== FNBP1 Formin binding protein 1, Gallus gallus ==

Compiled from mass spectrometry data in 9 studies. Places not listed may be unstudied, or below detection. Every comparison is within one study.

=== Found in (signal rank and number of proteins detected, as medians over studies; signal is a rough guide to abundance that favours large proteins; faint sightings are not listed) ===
* bursa of Fabricius (Gallus gallus with Reticuloendotheliosis virus)  rank 560 of 5600 (1 study)
* DT40 cells  rank 1700 of 5100 (2 studies, 1000 to 2500)
* midbrain  rank 2700 of 5800 (1 study)
* brain  rank 3400 of 6300 (1 study)
* chondrogenic micromass culture  rank 3400 of 5900 (1 study)
* liver  rank 3400 of 5300 (1 study)

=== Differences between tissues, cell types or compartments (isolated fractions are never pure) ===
* migrasomes (collagen) vs cell body — Gallus gallus embryo cells — 1.4× lower (n=3)
* migrasomes (trypsin) vs cell body — Gallus gallus embryo cells — 1.6× lower (n=2)

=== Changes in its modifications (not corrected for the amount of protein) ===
* S296 phosphorylation (A0A3Q2UE53): 4 h incubation at 37.8 °C vs diapause — chicken embryos (blastoderm) — 1.4× lower (n=3)